**Inosine triphosphate pyrophosphatase (At4g13720) in Arabidopsis thaliana**

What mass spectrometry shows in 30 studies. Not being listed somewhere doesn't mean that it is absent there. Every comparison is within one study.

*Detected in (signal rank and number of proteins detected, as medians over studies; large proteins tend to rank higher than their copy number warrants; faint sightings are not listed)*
- embryo  rank 790 of 1900 (1 study)
- whole plant  rank 1800 of 4900 (3 studies, 1500 to 2300)
- cell suspension culture  rank 2200 of 4800 (1 study)
- rosette  rank 2200 of 4600 (2 studies, 2100 to 2400)
- cultured cells  rank 2500 of 4700 (2 studies, 1700 to 3300)
- seed  rank 3200 of 7800 (1 study)
- leaf  rank 2000 of 3100 (2 studies, 2000 to 2100)
- seedling  rank 2600 of 4800 (10 studies, middle half 1600 to 2800)
- shoot  rank 2500 of 4400 (3 studies, 2100 to 2900)
- root  rank 3800 of 6600 (3 studies, 2700 to 3900)

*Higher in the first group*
- 48 h white light vs 0 h (etiolated) — whole seedlings of Arabidopsis thaliana Col-0 grown 3 days in the dark — 2-fold (n=3)
- 72 h white light vs 0 h (etiolated) — whole seedlings of Arabidopsis thaliana Col-0 grown 3 days in the dark — 2.1-fold (n=3)
- 96 h white light vs 0 h (etiolated) — whole seedlings of Arabidopsis thaliana Col-0 grown 3 days in the dark — 2.2-fold (n=3)

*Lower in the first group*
- ciaf1-1 mutant vs wild type Col-0 — leaves of mature rosette of Arabidopsis thaliana — 1.4-fold (n=2)
- pNHP2 line vs wild type — leaves of 28-day-old Arabidopsis thaliana plants — 1.9-fold (n=3)
- Cvi-0 vs Col-0, imbibed seeds, monosomal fraction — seeds of Arabidopsis thaliana accession Cvi-0 vs seeds of Arabidopsis thaliana accession Col-0 — 1.8-fold (n=3)

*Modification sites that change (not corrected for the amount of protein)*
- K7 ubiquitination (K-ε-GG) (Q8L968): dexamethasone (10 µM, 6 h, VND7 induction) vs mock, in VND7-VP16-GR line — 10-day-old Arabidopsis thaliana seedlings — quantified only in VND7 mock (n=4)